Glutathione peroxidase (C6SWL0), Glycine max

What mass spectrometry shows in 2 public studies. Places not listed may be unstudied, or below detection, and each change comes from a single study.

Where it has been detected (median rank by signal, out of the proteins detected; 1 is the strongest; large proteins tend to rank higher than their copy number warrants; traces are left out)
radicle: no. 1800 of 3100 (1 study)
root: no. 3000 of 5500 (1 study)

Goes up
radicles of germinating soybean seeds | 50 mM CaCl2 vs water | 2x (n=3)